**L-lactate dehydrogenase (TGGT1_318430) in Toxoplasma gondii**

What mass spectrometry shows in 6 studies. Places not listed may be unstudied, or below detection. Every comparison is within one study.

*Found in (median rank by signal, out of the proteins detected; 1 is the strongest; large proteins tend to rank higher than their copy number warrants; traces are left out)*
- tachyzoites [rank 140 of 4400 (3 studies, 71 to 180)]
- cultured cells [rank 140 of 2600 (1 study)]

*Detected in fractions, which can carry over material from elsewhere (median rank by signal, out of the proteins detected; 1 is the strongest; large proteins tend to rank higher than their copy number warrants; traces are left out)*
- tachyzoites, secreted proteins [rank 100 of 610 (1 study)]
- tachyzoites, vesicle-depleted supernatant [rank 95 of 510 (1 study)]

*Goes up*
- Toxoplasma gondii infection vs uninfected [cultured human cells]: quantified only in infected (n=6)